**Drosophila melanogaster Nuclear pore complex protein Nup93-1 (Nup93-1) [Q9XZ06]**

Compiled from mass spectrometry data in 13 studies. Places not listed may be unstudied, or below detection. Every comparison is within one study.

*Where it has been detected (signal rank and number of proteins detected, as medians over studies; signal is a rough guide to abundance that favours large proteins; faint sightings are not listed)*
S2R+ cells  rank 920 of 4200 (1 study)
preblastoderm embryo extract  rank 940 of 2500 (1 study)
embryo  rank 860 of 1600 (1 study)
head  rank 2400 of 5300 (3 studies, 1500 to 2500)
prepupa  rank 3100 of 6900 (1 study)
whole body  rank 2900 of 5100 (2 studies, 1800 to 4000)

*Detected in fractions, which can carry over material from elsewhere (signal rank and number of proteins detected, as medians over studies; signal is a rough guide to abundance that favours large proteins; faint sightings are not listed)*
embryo, nuclear matrix  rank 24 of 1300 (1 study)
embryo, nucleus  rank 200 of 3600 (1 study)
Kc167 cells, nucleus  rank 360 of 3600 (1 study)
L2-4 cells, soluble nuclear extract  rank 630 of 3800 (1 study)
L2-4 cells, final pellet  rank 750 of 3300 (1 study)
S2 cells, lipid droplets  rank 1000 of 4100 (1 study)
L2-4 cells, chromatin  rank 1000 of 3400 (1 study)